# Mus musculus Lrrc8e, Volume-regulated anion channel subunit LRRC8E [Q66JT1]

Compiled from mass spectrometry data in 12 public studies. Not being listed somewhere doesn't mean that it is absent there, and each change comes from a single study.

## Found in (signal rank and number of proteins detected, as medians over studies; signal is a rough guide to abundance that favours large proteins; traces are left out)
late 1-cell embryo — no. 1000 of 5200 (2 studies, 850 to 1200)
MII oocytes — no. 1100 of 5200 (2 studies, 700 to 1400)
late 2-cell embryo — no. 1500 of 5200 (2 studies, 1200 to 1800)
oocytes — no. 1600 of 3700 (3 studies, 440 to 2700)
colon epithelial cells — no. 3300 of 7300 (2 studies, 2700 to 4000)
full-grown oocytes — no. 2600 of 4200 (1 study)
mini-oocytes — no. 3500 of 6000 (1 study)
intestinal epithelial cells — no. 4000 of 7300 (1 study)
embryonic fibroblasts — no. 4200 of 7700 (1 study)
colon epithelium (Mus musculus with Citrobacter rodentium) — no. 3800 of 6300 (1 study)
pancreatic cancer cells — no. 4300 of 7100 (1 study)

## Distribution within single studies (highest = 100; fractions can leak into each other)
MII oocytes 100, late 1-cell embryo 83, 4-cell embryo 49, late 2-cell embryo 47, down to blastocyst 20

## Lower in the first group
mouse oocytes and preimplantation embryos; 8-cell embryo vs 4-cell embryo: 1.5-fold (n=3)
oocyte-like cells (mini-oocytes) induced in culture from mouse embryonic stem cells vs fully grown oocytes collected from ovaries of mice; 4F mini-oocytes (day 21) vs in vivo fully grown oocytes: 1.6-fold (n=3)
oocyte-like cells (mini-oocytes) induced in culture from mouse embryonic stem cells vs fully grown oocytes collected from ovaries of mice; 8F mini-oocytes (day 21) vs in vivo fully grown oocytes: 1.7-fold (n=3)
oocytes isolated from mouse ovaries; postnatal day 21 vs day 15: 3.4-fold (n=6)